# Mus musculus Tmem177 (Transmembrane protein 177)

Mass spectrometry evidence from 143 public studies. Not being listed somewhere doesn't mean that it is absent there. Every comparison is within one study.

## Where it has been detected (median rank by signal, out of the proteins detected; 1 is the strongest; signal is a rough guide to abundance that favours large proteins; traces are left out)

  cardiomyocytes  #890 of 5500 (1 study)
  sperm  #830 of 4200 (3 studies, 810 to 2100)
  left ventricle  #1600 of 4800 (3 studies, 1500 to 1700)
  right ventricle  #1700 of 4900 (3 studies, 1600 to 3200)
  heart  #1900 of 4700 (16 studies, middle half 1700 to 2100)
  soleus muscle  #2000 of 5000 (3 studies, 1700 to 2600)
  kidney tubules  #2300 of 6100 (2 studies, 2200 to 2500)
  lens fiber cells  #1400 of 2300 (1 study)
  brown adipose tissue  #2100 of 4700 (7 studies, 1800 to 3500)
  adipose tissue  #2600 of 6500 (1 study)
  quadriceps muscle  #2300 of 4700 (2 studies, 1600 to 3100)
  left atrium  #2600 of 5300 (2 studies, 1700 to 3400)
  C2C12 myotubes  #2600 of 5300 (2 studies, 2400 to 2800)
  right atrium  #2700 of 5500 (2 studies, 1800 to 3700)
  heart left ventricle  #2700 of 5000 (3 studies, 2500 to 2900)
  gastrocnemius muscle  #2500 of 4100 (3 studies, 2100 to 3400)
  hypothalamus  #3100 of 6300 (3 studies, 3100 to 4200)
  subcutaneous adipose tissue  #3600 of 8700 (1 study)
  astrocytes  #3200 of 6200 (1 study)
  hepatocytes  #3400 of 7100 (2 studies, 2200 to 4700)
  BV-2 cells  #3500 of 7100 (2 studies, 3100 to 3900)
  visceral adipose tissue  #4200 of 8700 (1 study)
  embryonic stem cells  #3600 of 6200 (2 studies, 2600 to 4600)
  small intestine epithelium  #3200 of 4900 (1 study)
  hippocampus  #3800 of 6800 (7 studies, 2800 to 5500)
  testis  #4300 of 8400 (3 studies, 1100 to 5200)
  liver  #3700 of 6000 (27 studies, middle half 3200 to 4100)
  cerebellum  #4000 of 6900 (3 studies, 3000 to 4200)
  thoracic aorta  #4300 of 7900 (1 study)
  kidney  #4000 of 6600 (12 studies, middle half 3500 to 4300)
  round spermatids  #4100 of 7000 (1 study)
  splenic red pulp macrophages  #4000 of 6400 (1 study)
  CD8+ T cells  #4400 of 7400 (2 studies, 4300 to 4500)
  cortex  #4200 of 6700 (1 study)
  large intestine  #4400 of 7300 (1 study)
  gonadal adipose tissue  #4200 of 6400 (1 study)
  pluripotent stem cells  #4400 of 7000 (1 study)
  subcutaneous white adipose tissue  #4500 of 7100 (2 studies, 4000 to 5100)
  CGR8 cells  #4200 of 6000 (1 study)
  colon  #4500 of 6800 (2 studies, 3300 to 5700)
  cerebral cortex  #4700 of 7200 (3 studies, 4700 to 5700)
  IMG microglial cells  #4900 of 7700 (2 studies, 4400 to 5500)
  cortical neurons  #4700 of 6900 (1 study)
  MIN6 cells  #5200 of 8300 (1 study)
  thalamus  #5500 of 8800 (1 study)
  gonadal white adipocytes  #5100 of 7600 (1 study)
  hippocampal neurons  #5200 of 8000 (1 study)
  brain  #5300 of 8000 (6 studies, 3800 to 5900)
  hepatoma cells  #5500 of 8600 (1 study)
  striatum  #5600 of 8800 (1 study)
  glomeruli  #6200 of 9700 (1 study)
  lung  #6300 of 9700 (1 study)
  primary neurons  #6400 of 9200 (1 study)

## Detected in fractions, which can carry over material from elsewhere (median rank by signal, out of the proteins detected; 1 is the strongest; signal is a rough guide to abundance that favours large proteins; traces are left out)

  heart, mitochondria  #460 of 2000 (2 studies, 320 to 600)
  brown adipose tissue, mitochondria  #820 of 4300 (1 study)
  brown adipocytes, mitochondria  #770 of 3200 (1 study)
  bone marrow, membranes  #2100 of 8900 (1 study)

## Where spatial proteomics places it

  mitochondrion  liver

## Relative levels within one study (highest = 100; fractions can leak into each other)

  BV-2 cells 100, microglia 10
  heart 100, brain 51, skeletal muscle 40, kidney 37, down to bone marrow 13
  fractions of 4T1 cells: blebbisomes 100, 2800 g pellet 72, motile vesicles 63, large extracellular vesicles 22

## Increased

  brain of C57BL/6J mice | 4 weeks vs 1 week of age | 1.9-fold (n=9)
  mouse embryonic fibroblasts and early iPSC colonies during reprogramming with Yamanaka factors | CYLD-deficient vs wild-type, day 3 of reprogramming | 1.8-fold (n=3)
  mouse embryonic fibroblasts and early iPSC colonies during reprogramming with Yamanaka factors | CYLD-deficient vs wild-type, day 4 of reprogramming | 1.9-fold (n=3)
  kidney of C57BL/6J mice | 4 weeks vs 1 week of age | 1.6-fold (n=10)
  sorted male germ cells from mouse testis | zygotene vs leptotene spermatocytes | 4.1-fold (n=3)
  subcutaneous white adipose tissue of male C57BL/6J mice | cold (5 °C) vs thermoneutral (30 °C), 3 weeks | 2.5-fold (n=5)
  white adipose tissue of mice | 5% protein vs 20% protein diet, both high-carbohydrate, wild type | 2-fold (n=4)

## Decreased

  primary B cells from mouse lymph nodes | activated vs naive | 4.5-fold (n=3)
  CD19+ B cells sorted from lymph nodes of adult C57BL/6 mice | LPS and IL-4 (24 h) vs naive | 1.6-fold (n=3)
  B cells purified from lymph nodes of adult C57BL/6 mice | anti-IgM (40 h) vs naive | 4.6-fold (n=3)
  B cells purified from lymph nodes of adult C57BL/6 mice | anti-IgM + anti-CD40 (40 h) vs naive | quantified only in naive (n=3)
  primary CD4+ T cells from mice transduced with a Foxk1 vector vs primary CD4+ T cells from mice transduced with an empty vector | FOXK1 overexpression vs empty vector, both activated with CD3/CD28 for 24 h | 1.6-fold (n=4)
  primary CD4+ T cells from mice transduced with a Foxk1 vector vs primary CD4+ T cells from mice transduced with an empty vector | FOXK1 overexpression vs empty vector, both activated with CD3/CD28 for 48 h | 1.5-fold (n=4)
  EpCAM+ colonic epithelial cells sorted from distal colon of C57BL/6 mice | wild-type C. rodentium-attached cells (6 dpi) vs uninfected | 2-fold (n=3)
  EpCAM+ colonic epithelial cells sorted from distal colon of C57BL/6 mice | CRM12 C. rodentium-attached cells (6 dpi) vs uninfected | 1.7-fold (n=3)
  heart tissue of mice | heterozygous Chchd10 mutant knock-in vs wild type | 2-fold (n=4)
  hearts of mice | AAV wild-type Rbm20 vs PBS, in wild-type mice | 1.5-fold (n=4)
  immortalized mouse macrophages (wild type) | LPS (6 h) vs untreated | 5.5-fold (n=3)
  immortalized mouse macrophages with CRISPR MARCKS knockout | LPS (6 h) vs untreated, in MARCKS knockout cells | 3.4-fold (n=3)
  immortalized mouse macrophages with CRISPR MARCKS knockout | LPS (24 h) vs untreated, in MARCKS knockout cells | 3.4-fold (n=3)
  kidney of adult mice | unilateral ureteral obstruction vs sham operation | quantified only in Sham (n=5)
  kidney of adult male C57Bl6 mice | 30% caloric restriction vs ad libitum feeding, both with vehicle | quantified only in ad libitum (n=5)
  cytoplasmic fraction of livers from 3-month-old C57BL/6 mice | hepatocyte-specific Atg7 knockout vs control | 2-fold
  liver of adult male CD2F1 mice | C26 tumour-bearing cachexia vs PBS control, both vehicle-treated | 2-fold (n=4)
  right ventricle of mice | Pkp2 conditional knockout vs control | 1.3-fold (n=5)

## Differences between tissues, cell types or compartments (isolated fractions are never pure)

  extracellular vesicles from mouse 4T1 breast cancer cells | MoVes vs small EVs | quantified only in MoVes (n=3)
  extracellular vesicles from mouse 4T1 breast cancer cells | MoVes vs large EVs | 2.5-fold higher (n=3)